Cytochrome P450 2A1 (Cyp2a1), Rattus norvegicus

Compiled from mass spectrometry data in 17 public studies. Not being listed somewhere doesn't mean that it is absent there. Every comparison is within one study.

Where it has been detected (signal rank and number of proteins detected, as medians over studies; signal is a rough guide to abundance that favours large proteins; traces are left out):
- liver | no. 330 of 3000 (14 studies, middle half 160 to 450)
- primary hepatocytes | no. 390 of 2200 (1 study)
- testis | no. 1800 of 3000 (4 studies, 1200 to 3300)

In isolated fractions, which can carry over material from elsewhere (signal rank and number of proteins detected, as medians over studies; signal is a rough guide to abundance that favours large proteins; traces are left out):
- liver, microsomes | no. 230 of 5400 (1 study)

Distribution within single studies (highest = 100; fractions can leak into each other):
- liver 100, testis 7

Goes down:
- pregnancy (day 18 of gestation) vs non-pregnant — liver of adult female Wistar rats — 1.6x (n=7)

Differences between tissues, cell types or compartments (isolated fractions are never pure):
- brain vs liver — Rattus norvegicus — quantified only in liver (n=3)
- kidney vs liver — Rattus norvegicus — quantified only in liver (n=3)
- liver vs brain — Rattus norvegicus — 13x higher (n=8, technical repeats)
- testis vs liver, both fresh frozen — Rattus norvegicus — 4.8x lower (n=4)
- testis vs liver — Rattus norvegicus — 4.1x lower (n=3)